# Proteome of the striatum from adult male control mice (Mus musculus) (rows 1–514 of 5146)

Striatum was dissected from perfused brains of adult male C57BL/6J mice that served as untreated controls in a study of chronic dextran sulfate sodium (DSS) colitis, a model of inflammatory bowel disease. The study asks how gut inflammation affects brain regions linked to Parkinson's disease. The striatum receives the dopaminergic projections from the substantia nigra. Tissue was homogenized in buffer without detergent and cleared by centrifugation before digestion.

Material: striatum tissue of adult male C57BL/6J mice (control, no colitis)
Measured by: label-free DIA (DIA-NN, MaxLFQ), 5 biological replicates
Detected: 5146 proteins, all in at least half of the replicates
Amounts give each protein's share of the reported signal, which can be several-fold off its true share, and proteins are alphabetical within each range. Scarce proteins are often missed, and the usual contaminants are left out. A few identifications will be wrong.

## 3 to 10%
Actb/Actg1 – Actin, cytoplasmic 1
Ckb – Creatine kinase B-type

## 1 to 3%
Aldoa – Fructose-bisphosphate aldolase A
Dpysl2 – Dihydropyrimidinase-related protein 2
Eef1a2 – Elongation factor 1-alpha 2
Gapdh – Glyceraldehyde-3-phosphate dehydrogenase
Mdh1 – Malate dehydrogenase, cytoplasmic
Pkm – Pyruvate kinase PKM
Tuba1c – Tubulin alpha-1C chain
Tuba4a – Tubulin alpha-4A chain
Tubb4b – Tubulin beta-4B chain
Ywhae – 14-3-3 protein epsilon

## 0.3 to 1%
Atp5f1a – ATP synthase F(1) complex subunit alpha, mitochondrial
Dnm1 – Dynamin-1
Eno1 – Alpha-enolase
Eno2 – Gamma-enolase
Gdi1 – Rab GDP dissociation inhibitor alpha
Got1 – Aspartate aminotransferase, cytoplasmic
Got2 – Aspartate aminotransferase, mitochondrial
Hsp90ab1 – Heat shock protein HSP 90-beta
Hspa8 – Heat shock cognate 71 kDa protein
Ldha – L-lactate dehydrogenase A chain
Ldhb – L-lactate dehydrogenase B chain
Mbp – Myelin basic protein
Mdh2 – Malate dehydrogenase, mitochondrial
Nsf – Vesicle-fusing ATPase
Pfn2 – Profilin-2
Pgam1 – Phosphoglycerate mutase 1
Pgk1 – Phosphoglycerate kinase 1
Ppia – Peptidyl-prolyl cis-trans isomerase A
Ppp3ca – Protein phosphatase 3 catalytic subunit alpha
Ppp3cb – Serine/threonine-protein phosphatase 2B catalytic subunit beta isoform
Prdx5 – Peroxiredoxin-5, mitochondrial
Stxbp1 – Syntaxin-binding protein 1
Syn1 – Synapsin-1
Syn2 – Synapsin-2
Syp – Synaptophysin
Tubb3 – Tubulin beta-3 chain
Ywhag – 14-3-3 protein gamma
Ywhaz – 14-3-3 protein zeta/delta

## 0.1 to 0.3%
Abat – 4-aminobutyrate aminotransferase, mitochondrial
Aco2 – Aconitate hydratase, mitochondrial
Acot7 – Cytosolic acyl coenzyme A thioester hydrolase
Actbl2 – Beta-actin-like protein 2
Add2 – Beta-adducin
Ak1 – Adenylate kinase isoenzyme 1
Aldoc – Fructose-bisphosphate aldolase C
Amph – Amphiphysin
Anp32a – Acidic leucine-rich nuclear phosphoprotein 32 family member A
Anxa5 – Annexin A5
Arf5 – ADP-ribosylation factor 5
Arhgdia – Rho GDP-dissociation inhibitor 1
Arpc1a – Actin-related protein 2/3 complex subunit 1A
Atp1a2 – Sodium/potassium-transporting ATPase subunit alpha-2
Atp5f1b – ATP synthase F(1) complex catalytic subunit beta, mitochondrial
Atp6v1a – V-type proton ATPase catalytic subunit A
Atp6v1b2 – V-type proton ATPase subunit B, brain isoform
Atp6v1e1 – V-type proton ATPase subunit E 1
Bin1 – Myc box-dependent-interacting protein 1
Ca2 – Carbonic anhydrase 2
Calb1 – Calbindin
Calm1/Calm2/Calm3 – Calmodulin-1
Capza2 – F-actin-capping protein subunit alpha-2
Cfl1 – Cofilin-1
Ckmt1 – Creatine kinase U-type, mitochondrial
Cltc – Clathrin heavy chain 1
Cnp – 2',3'-cyclic-nucleotide 3'-phosphodiesterase
Cotl1 – Coactosin-like protein
Crmp1 – Dihydropyrimidinase-related protein 1
Crym – Ketimine reductase mu-crystallin
Cyrib – CYFIP-related Rac1 interactor B
Eif4a1 – Eukaryotic initiation factor 4A-I
Eif5b – Eukaryotic translation initiation factor 5B
Fh – Fumarate hydratase, mitochondrial
Gda – Guanine deaminase
Gdi2 – Rab GDP dissociation inhibitor beta
Glud1 – Glutamate dehydrogenase 1, mitochondrial
Gnao1 – Guanine nucleotide-binding protein G(o) subunit alpha
Gnb1 – Guanine nucleotide-binding protein G(I)/G(S)/G(T) subunit beta-1
Gpi – Glucose-6-phosphate isomerase
Gstm1 – Glutathione S-transferase Mu 1
Gstm5 – Glutathione S-transferase Mu 5
Hpca – Neuron-specific calcium-binding protein hippocalcin
Hsp90aa1 – Heat shock protein HSP 90-alpha
Hspe1 – 10 kDa heat shock protein, mitochondrial
Idh3a – Isocitrate dehydrogenase [NAD] subunit alpha, mitochondrial
Ighg3 – Immunoglobulin heavy constant gamma 3
Impa1 – Inositol monophosphatase 1
Ina – Alpha-internexin
Map1a – Microtubule-associated protein 1A
Map2 – Microtubule-associated protein 2
Map6 – Microtubule-associated protein 6
Mapk1 – Mitogen-activated protein kinase 1
Mapt – Microtubule-associated protein tau
Ndrg2 – Protein NDRG2
Nefl – Neurofilament light polypeptide
Nme1 – Nucleoside diphosphate kinase A
Npepps – Puromycin-sensitive aminopeptidase
Nudt3 – Diphosphoinositol polyphosphate phosphohydrolase 1
Otub1 – Ubiquitin thioesterase OTUB1
Pacsin1 – Protein kinase C and casein kinase substrate in neurons protein 1
Pak1 – Serine/threonine-protein kinase PAK 1
Pde1b – Dual specificity calcium/calmodulin-dependent 3',5'-cyclic nucleotide phosphodiesterase 1B
Pdhb – Pyruvate dehydrogenase E1 component subunit beta, mitochondrial
Pdxp – Chronophin
Pfkm – ATP-dependent 6-phosphofructokinase, muscle type
Phgdh – D-3-phosphoglycerate dehydrogenase
Ppp2ca – Serine/threonine-protein phosphatase 2A catalytic subunit alpha isoform
Ppp2r1a – Serine/threonine-protein phosphatase 2A 65 kDa regulatory subunit A alpha isoform
Ppp3r1 – Calcineurin subunit B type 1
Prdx4 – Peroxiredoxin-4
Prdx6 – Peroxiredoxin-6
Pygb – Glycogen phosphorylase, brain form
Qdpr – Dihydropteridine reductase
Rab10 – Ras-related protein Rab-10
Rab3a – Ras-related protein Rab-3A
Rab6a – Ras-related protein Rab-6A
Ran – GTP-binding nuclear protein Ran
Septin7 – Septin-7
Set – Protein SET
Sptan1 – Spectrin alpha chain, non-erythrocytic 1
Sptbn1 – Spectrin beta chain, non-erythrocytic 1
Stip1 – Stress-induced-phosphoprotein 1
Stmn1 – Stathmin
Tpi1 – Triosephosphate isomerase
Tpm2 – Tropomyosin beta chain
Tppp – Tubulin polymerization-promoting protein
Tubb4a – Tubulin beta-4A chain
Tubb5 – Tubulin beta-5 chain
Ube2n – Ubiquitin-conjugating enzyme E2 N
Ube2v2 – Ubiquitin-conjugating enzyme E2 variant 2
Uchl1 – Ubiquitin carboxyl-terminal hydrolase isozyme L1
Vcp – Transitional endoplasmic reticulum ATPase
Vsnl1 – Visinin-like protein 1
Wdr1 – WD repeat-containing protein 1
Ywhab – 14-3-3 protein beta/alpha
Ywhah – 14-3-3 protein eta
Ywhaq – 14-3-3 protein theta

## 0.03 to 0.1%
Abi1 – Abl interactor 1
Acadl – Long-chain specific acyl-CoA dehydrogenase, mitochondrial
Acat1 – Acetyl-CoA acetyltransferase, mitochondrial
Acly – ATP-citrate synthase
Actn1 – Alpha-actinin-1
Actn2 – Alpha-actinin-2
Actn4 – Alpha-actinin-4
Actr1a – Alpha-centractin
Actr2 – Actin-related protein 2
Actr3 – Actin-related protein 3
Add1 – Alpha-adducin
Add3 – Gamma-adducin
Adss2 – Adenylosuccinate synthetase isozyme 2
Ahcy – Adenosylhomocysteinase
Ahcyl1 – S-adenosylhomocysteine hydrolase-like protein 1
Ak3 – GTP:AMP phosphotransferase AK3, mitochondrial
Akap5 – A-kinase anchor protein 5
Akr1a1 – Aldo-keto reductase family 1 member A1
Akr1b1 – Aldo-keto reductase family 1 member B1
Aldh1l1 – Cytosolic 10-formyltetrahydrofolate dehydrogenase
Aldh2 – Aldehyde dehydrogenase, mitochondrial
Aldh5a1 – Succinate-semialdehyde dehydrogenase, mitochondrial
Aldh6a1 – Methylmalonate-semialdehyde/malonate-semialdehyde dehydrogenase [acylating], mitochondrial
Aldh7a1 – Alpha-aminoadipic semialdehyde dehydrogenase
Ank2 – Ankyrin-2
Ap1g1 – AP-1 complex subunit gamma-1
Ap1m1 – AP-1 complex subunit mu-1
Ap2a1 – AP-2 complex subunit alpha-1
Ap2a2 – AP-2 complex subunit alpha-2
Ap2b1 – AP-2 complex subunit beta
Ap2m1 – AP-2 complex subunit mu
Arhgap1 – Rho GTPase-activating protein 1
Arl8b – ADP-ribosylation factor-like protein 8B
Arpc2 – Actin-related protein 2/3 complex subunit 2
Arpc4 – Actin-related protein 2/3 complex subunit 4
Asrgl1 – Isoaspartyl peptidase/L-asparaginase
Ass1 – Argininosuccinate synthase
Atp1a3 – Sodium/potassium-transporting ATPase subunit alpha-3
Atp6v0a1 – V-type proton ATPase 116 kDa subunit a 1
Atp6v0d1 – V-type proton ATPase subunit d 1
Atp6v1c1 – V-type proton ATPase subunit C 1
Atp6v1f – V-type proton ATPase subunit F
Atp6v1h – V-type proton ATPase subunit H
Auh – Methylglutaconyl-CoA hydratase, mitochondrial
Bcan – Brevican core protein
C1qbp – Complement component 1 Q subcomponent-binding protein, mitochondrial
Cab39 – Calcium-binding protein 39
Cadps – Calcium-dependent secretion activator 1
Calb2 – Calretinin
Calr – Calreticulin
Camk2a – Calcium/calmodulin-dependent protein kinase type II subunit alpha
Camkv – CaM kinase-like vesicle-associated protein
Cand1 – Cullin-associated NEDD8-dissociated protein 1
Cap1 – Adenylyl cyclase-associated protein 1
Cap2 – Adenylyl cyclase-associated protein 2
Capzb – F-actin-capping protein subunit beta
Carhsp1 – Calcium-regulated heat stable protein 1
Cask – Peripheral plasma membrane protein CASK
Cbr1 – Carbonyl reductase [NADPH] 1
Cbr3 – Carbonyl reductase [NADPH] 3
Cct2 – T-complex protein 1 subunit beta
Cct3 – T-complex protein 1 subunit gamma
Cct5 – T-complex protein 1 subunit epsilon
Cct6a – T-complex protein 1 subunit zeta
Cct8 – T-complex protein 1 subunit theta
Clta – Clathrin light chain A
Cltb – Clathrin light chain B
Cmpk1 – UMP-CMP kinase
Cnrip1 – CB1 cannabinoid receptor-interacting protein 1
Cops2 – COP9 signalosome complex subunit 2
Cops4 – COP9 signalosome complex subunit 4
Coro1a – Coronin-1A
Coro1b – Coronin-1B
Crk – Adapter molecule crk
Cs – Citrate synthase, mitochondrial
Csrp1 – Cysteine and glycine-rich protein 1
Ctbp1 – C-terminal-binding protein 1
Ctsd – Cathepsin D
Cttn – Src substrate cortactin
Cyfip2 – Cytoplasmic FMR1-interacting protein 2
Ddah1 – N(G),N(G)-dimethylarginine dimethylaminohydrolase 1
Ddb1 – DNA damage-binding protein 1
Ddc – Aromatic-L-amino-acid decarboxylase
Ddx39b – Spliceosome RNA helicase Ddx39b
Diras2 – GTP-binding protein Di-Ras2
Dlat – Dihydrolipoyllysine-residue acetyltransferase component of pyruvate dehydrogenase complex, mitochondrial
Dld – Dihydrolipoyl dehydrogenase, mitochondrial
Dlg2 – Disks large homolog 2
Dlst – Dihydrolipoyllysine-residue succinyltransferase component of 2-oxoglutarate dehydrogenase complex, mitochondrial
Dnm1l – Dynamin-1-like protein
Dnm3 – Dynamin-3
Dpysl3 – Dihydropyrimidinase-related protein 3
Dpysl4 – Dihydropyrimidinase-related protein 4
Dpysl5 – Dihydropyrimidinase-related protein 5
Dstn – Destrin
Dync1h1 – Cytoplasmic dynein 1 heavy chain 1
Dync1li1 – Cytoplasmic dynein 1 light intermediate chain 1
Eef1a1 – Elongation factor 1-alpha 1
Eef1g – Elongation factor 1-gamma
Eef2 – Elongation factor 2
Efhd2 – EF-hand domain-containing protein D2
Ehd3 – EH domain-containing protein 3
Enoph1 – Enolase-phosphatase E1
Eps15 – Epidermal growth factor receptor substrate 15
Etfb – Electron transfer flavoprotein subunit beta
Fasn – Fatty acid synthase
Fkbp2 – Peptidyl-prolyl cis-trans isomerase FKBP2
Fscn1 – Fascin
Gars1 – Glycine--tRNA ligase
Gatd3 – Glutamine amidotransferase-like class 1 domain-containing protein 3, mitochondrial
Get3 – ATPase GET3
Gfap – Glial fibrillary acidic protein
Glo1 – Lactoylglutathione lyase
Glod4 – Glyoxalase domain-containing protein 4
Glrx3 – Glutaredoxin-3
Glul – Glutamine synthetase
Gmfb – Glia maturation factor beta
Gmps – GMP synthase [glutamine-hydrolyzing]
Gpd1 – Glycerol-3-phosphate dehydrogenase [NAD(+)], cytoplasmic
Gpd1l – Glycerol-3-phosphate dehydrogenase 1-like protein
Gpm6a – Neuronal membrane glycoprotein M6-a
Gps1 – COP9 signalosome complex subunit 1
Gpx1 – Glutathione peroxidase 1
Grhpr – Glyoxylate reductase/hydroxypyruvate reductase
Gsr – Glutathione reductase, mitochondrial
Gstp1 – Glutathione S-transferase P 1
H1-4 – Histone H1.4
Hadh – Hydroxyacyl-coenzyme A dehydrogenase, mitochondrial
Hba-a1 – Alpha globin 1
Hbb-bs – Beta-globin
Hint1 – Adenosine 5'-monophosphoramidase HINT1
Hk1 – Hexokinase-1
Hnrnpa1 – Heterogeneous nuclear ribonucleoprotein A1
Hnrnpa2b1 – Heterogeneous nuclear ribonucleoproteins A2/B1
Hnrnpa3 – Heterogeneous nuclear ribonucleoprotein A3
Hnrnpk – Heterogeneous nuclear ribonucleoprotein K
Hprt1 – Hypoxanthine-guanine phosphoribosyltransferase
Hsp90b1 – Endoplasmin
Hspa12a – Heat shock 70 kDa protein 12A
Hspa4 – Heat shock 70 kDa protein 4
Hspa4l – Heat shock 70 kDa protein 4L
Hspa9 – Stress-70 protein, mitochondrial
Hspd1 – 60 kDa heat shock protein, mitochondrial
Hsph1 – Heat shock protein 105 kDa
Idh3b – Isocitrate dehydrogenase
Ighg1 – Ig gamma-1 chain C region secreted form
Itpa – Inosine triphosphate pyrophosphatase
Itpka – Inositol-trisphosphate 3-kinase A
Kif1a – Kinesin-like protein KIF1A
Kif5c – Kinesin heavy chain isoform 5C
Kpnb1 – Importin subunit beta-1
Lancl2 – LanC-like protein 2
Lasp1 – LIM and SH3 domain protein 1
Lgalsl – Galectin-related protein
Lta4h – Leukotriene A-4 hydrolase
Man2b2 – Epididymis-specific alpha-mannosidase
Map1b – Microtubule-associated protein 1B
Map2k1 – Dual specificity mitogen-activated protein kinase kinase 1
Map4 – Microtubule-associated protein 4
Mapk3 – Mitogen-activated protein kinase 3
Mapre3 – Microtubule-associated protein RP/EB family member 3
Mat2a – S-adenosylmethionine synthase isoform type-2
Mcts1 – Malignant T-cell-amplified sequence 1
Msn – Moesin
Myo5a – Unconventional myosin-Va
Napb – Beta-soluble NSF attachment protein
Napg – Gamma-soluble NSF attachment protein
Ncdn – Neurochondrin
Nckap1 – Nck-associated protein 1
Ncl – Nucleolin
Ndrg4 – Protein NDRG4
Necap1 – Adaptin ear-binding coat-associated protein 1
Nedd8 – Ubiquitin-like protein NEDD8
Nefh – Neurofilament heavy polypeptide
Nefm – Neurofilament medium polypeptide
Nme2 – Nucleoside diphosphate kinase B
Nmral1 – NmrA-like family domain-containing protein 1
Nudc – Nuclear migration protein nudC
Ogdh – 2-oxoglutarate dehydrogenase complex component E1
Ogdhl – Ogdhl protein
Ola1 – Obg-like ATPase 1
Omg – Oligodendrocyte-myelin glycoprotein
Oxr1 – Oxidation resistance protein 1
Pabpc1 – Polyadenylate-binding protein 1
Pafah1b1 – Platelet-activating factor acetylhydrolase IB subunit beta
Pak2 – Serine/threonine-protein kinase PAK 2
Park7 – Parkinson disease protein 7 homolog
Pc – Pyruvate carboxylase, mitochondrial
Pcbp1 – Poly(rC)-binding protein 1
Pcmt1 – Protein-L-isoaspartate(D-aspartate) O-methyltransferase
Pde1a – Dual specificity calcium/calmodulin-dependent 3',5'-cyclic nucleotide phosphodiesterase 1A
Pdha1 – Pyruvate dehydrogenase E1 component subunit alpha, somatic form, mitochondrial
Pdhx – Pyruvate dehydrogenase protein X component, mitochondrial
Pdia3 – Protein disulfide-isomerase A3
Pea15 – Astrocytic phosphoprotein PEA-15
Pebp1 – Phosphatidylethanolamine-binding protein 1
Pfkl – ATP-dependent 6-phosphofructokinase, liver type
Pfkp – ATP-dependent 6-phosphofructokinase, platelet type
Pfn1 – Profilin-1
Pgd – 6-phosphogluconate dehydrogenase, decarboxylating
Pgls – 6-phosphogluconolactonase
Pgm1 – Phosphoglucomutase-1
Pgm2l1 – Glucose 1,6-bisphosphate synthase
Pgp – Glycerol-3-phosphate phosphatase
Phactr1 – Phosphatase and actin regulator 1
Phf24 – PHD finger protein 24
Phyhip – Phytanoyl-CoA hydroxylase-interacting protein
Pip4k2a – Phosphatidylinositol 5-phosphate 4-kinase type-2 alpha
Pip4k2b – Phosphatidylinositol 5-phosphate 4-kinase type-2 beta
Pip5k1c – Phosphatidylinositol 4-phosphate 5-kinase type-1 gamma
Plcb1 – 1-phosphatidylinositol 4,5-bisphosphate phosphodiesterase beta-1
Pld3 – 5'-3' exonuclease PLD3
Plp1 – Myelin proteolipid protein
Ppa1 – Inorganic pyrophosphatase
Ppid – Peptidyl-prolyl cis-trans isomerase D
Ppm1a – Protein phosphatase 1A
Ppp1ca – Serine/threonine-protein phosphatase PP1-alpha catalytic subunit
Ppp1cb – Serine/threonine-protein phosphatase PP1-beta catalytic subunit
Ppp1r7 – Protein phosphatase 1 regulatory subunit 7
Ppp2r2a – Serine/threonine-protein phosphatase 2A 55 kDa regulatory subunit B alpha isoform
Prdx2 – Peroxiredoxin-2
Prdx3 – Thioredoxin-dependent peroxide reductase, mitochondrial
Prkacb – cAMP-dependent protein kinase catalytic subunit beta
Prkar2b – cAMP-dependent protein kinase type II-beta regulatory subunit
Prkce – Protein kinase C epsilon type
Psat1 – Phosphoserine aminotransferase
Psma1 – Proteasome subunit alpha type-1
Psma3 – Proteasome subunit alpha type-3
Psma4 – Proteasome subunit alpha type-4
Psma5 – Proteasome subunit alpha type-5
Psma6 – Proteasome subunit alpha type-6
Psma7 – Proteasome subunit alpha type-7
Psmb4 – Proteasome subunit beta type-4
Psmb6 – Proteasome subunit beta type-6
Psmb7 – Proteasome subunit beta type-7
Psmc3 – 26S proteasome regulatory subunit 6A
Psmd5 – 26S proteasome non-ATPase regulatory subunit 5
Ptpa – Serine/threonine-protein phosphatase 2A activator
Ptprz1 – Receptor-type tyrosine-protein phosphatase zeta
Pura – Transcriptional activator protein Pur-alpha
Pygm – Glycogen phosphorylase, muscle form
Rab11b – Ras-related protein Rab-11B
Rab14 – Ras-related protein Rab-14
Rab15 – Ras-related protein Rab-15
Rab1b – Ras-related protein Rab-1B
Rab3d – Ras-related protein Rab-3D
Rab5a – Ras-related protein Rab-5A
Rab5c – Ras-related protein Rab-5C
Rab7a – Ras-related protein Rab-7a
Rack1 – Small ribosomal subunit protein RACK1
Rap1gds1 – Rap1 GTPase-GDP dissociation stimulator 1
Rida – 2-iminobutanoate/2-iminopropanoate deaminase
Rogdi – Protein rogdi homolog
Rpl13 – Large ribosomal subunit protein eL13
Rpl17 – Large ribosomal subunit protein uL22
Rpl18 – Large ribosomal subunit protein eL18
Rpl27 – Large ribosomal subunit protein eL27
Rpl27a – Large ribosomal subunit protein uL15
Rpl6 – Large ribosomal subunit protein eL6
Rpl7 – Large ribosomal subunit protein uL30
Rps16 – Small ribosomal subunit protein uS9
Rps18 – Small ribosomal subunit protein uS13
Rps2 – Small ribosomal subunit protein uS5
Rps25 – Small ribosomal subunit protein eS25
Rps3 – Small ribosomal subunit protein uS3
Rps6 – Small ribosomal subunit protein eS6
Rps9 – Small ribosomal subunit protein uS4
Rpsa – Small ribosomal subunit protein uS2
Rtn1 – Reticulon-1
Rtn4 – Reticulon-4
Rufy3 – Protein RUFY3
Sar1b – Small COPII coat GTPase SAR1B
Sars1 – Serine--tRNA ligase, cytoplasmic
Scrn1 – Secernin-1
Septin11 – Septin-11
Septin3 – Neuronal-specific septin-3
Septin4 – Septin-4
Septin5 – Septin-5
Septin6 – Septin-6
Septin8 – Septin-8
Serpinb1a – Leukocyte elastase inhibitor A
Sfpq – Splicing factor, proline- and glutamine-rich
Sh3bgrl3 – SH3 domain-binding glutamic acid-rich-like protein 3
Sh3gl2 – Endophilin-A1
Skp1 – S-phase kinase-associated protein 1
Slc17a7 – Vesicular glutamate transporter 1
Snap25 – Synaptosomal-associated protein 25
Snap91 – Clathrin coat assembly protein AP180
Snca – Alpha-synuclein
Sod2 – Superoxide dismutase [Mn], mitochondrial
Spr – Sepiapterin reductase
Sri – Sorcin
Srm – Spermidine synthase
Srsf1 – Serine/arginine-rich splicing factor 1
Srsf3 – Serine/arginine-rich splicing factor 3
St13 – Hsc70-interacting protein
Stx1b – Syntaxin-1B
Sub1 – Activated RNA polymerase II transcriptional coactivator p15
Sucla2 – Succinate--CoA ligase [ADP-forming] subunit beta, mitochondrial
Sv2a – Synaptic vesicle glycoprotein 2A
Sv2b – Synaptic vesicle glycoprotein 2B
Syngr1 – Synaptogyrin-1
Syngr3 – Synaptogyrin-3
Synj1 – Synaptojanin-1
Syt1 – Synaptotagmin-1
Taldo1 – Transaldolase
Tcp1 – T-complex protein 1 subunit alpha
Tkt – Transketolase
Tln1 – Talin-1
Tnr – Tenascin-R
Tpm3 – Tropomyosin alpha-3 chain
Trim2 – Tripartite motif-containing protein 2
Tsn – Translin
Tst – Thiosulfate sulfurtransferase
Tubb2b – Tubulin beta-2B chain
Tufm – Elongation factor Tu, mitochondrial
Uba1 – Ubiquitin-like modifier-activating enzyme 1
Ufd1 – Ubiquitin recognition factor in ER-associated degradation protein 1
Ugp2 – UTP--glucose-1-phosphate uridylyltransferase
Usp5 – Ubiquitin carboxyl-terminal hydrolase 5
Vamp2 – Vesicle-associated membrane protein 2
Vapa – Vesicle-associated membrane protein-associated protein A
Vps35 – Vacuolar protein sorting-associated protein 35
Wdr37 – WD repeat-containing protein 37
Yars – Tyrosine--tRNA ligase

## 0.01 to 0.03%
Aak1 – AP2-associated protein kinase 1
Atp2a2 – Sarcoplasmic/endoplasmic reticulum calcium ATPase 2
Bcat1 – Branched-chain-amino-acid aminotransferase, cytosolic
Bpnt1 – 3'(2'),5'-bisphosphate nucleotidase 1
Cndp2 – Cytosolic non-specific dipeptidase
Cse1l – Exportin-2
Cul5 – Cullin-5
Dars1 – Aspartate--tRNA ligase, cytoplasmic
Dctn1 – Dynactin subunit 1
Dlg1 – Disks large homolog 1
Dync1i1 – Cytoplasmic dynein 1 intermediate chain 1
Dync1li2 – Cytoplasmic dynein 1 light intermediate chain 2
Dynlrb1 – Dynein light chain roadblock-type 1
Eif4b – Eukaryotic translation initiation factor 4B
Elob – Elongin-B
Epb41l3 – Band 4.1-like protein 3
Fkbp3 – Peptidyl-prolyl cis-trans isomerase FKBP3
Fth1 – Ferritin heavy chain
Git1 – ARF GTPase-activating protein GIT1
Gnal – Guanine nucleotide-binding protein G(olf) subunit alpha
Gsto1 – Glutathione S-transferase omega-1
Iars2 – Isoleucine--tRNA ligase, mitochondrial
Ipo7 – Importin-7
Kif21a – Kinesin-like protein KIF21A
Lap3 – Cytosol aminopeptidase
Map2k4 – Dual specificity mitogen-activated protein kinase kinase 4
Nfasc – Neurofascin
Nherf1 – Na(+)/H(+) exchange regulatory cofactor NHE-RF1
Oat – Ornithine aminotransferase, mitochondrial
Pdxk – Pyridoxal kinase
Ppa2 – Inorganic pyrophosphatase 2, mitochondrial
Ppib – Peptidyl-prolyl cis-trans isomerase B
Psmb2 – Proteasome subunit beta type-2
Psmc2 – 26S proteasome regulatory subunit 7
Psmd3 – 26S proteasome non-ATPase regulatory subunit 3
Ptma – Prothymosin alpha
Rab6b – Ras-related protein Rab-6B
Rala – Ras-related protein Ral-A
Rgs7 – Regulator of G-protein signaling 7
Rock2 – Rho-associated protein kinase 2
Rpl15 – Large ribosomal subunit protein eL15
Rpl22 – Large ribosomal subunit protein eL22
Rps28 – Small ribosomal subunit protein eS28
Sgip1 – SH3-containing GRB2-like protein 3-interacting protein 1
Slc25a4 – ADP/ATP translocase 1
Snrnp70 – U1 small nuclear ribonucleoprotein 70 kDa
Suclg1 – Succinate--CoA ligase [ADP/GDP-forming] subunit alpha, mitochondrial
Tagln3 – Transgelin-3
Tpm1 – Tropomyosin alpha-1 chain
Usp14 – Ubiquitin carboxyl-terminal hydrolase 14
Wdr7 – WD repeat-containing protein 7

Creatine kinase B, tubulins, 14-3-3 proteins and glycolytic enzymes lead the list, as expected for neural tissue with high energy turnover. Presynaptic machinery such as synapsins, synaptophysin, dynamin-1 and Munc18-1 (Stxbp1) ranks high. The calcineurin catalytic subunits Ppp3ca and Ppp3cb are also prominent, consistent with the high calcineurin content of striatal neurons. Myelin basic protein is present, reflecting the fibre tracts that run through the striatum.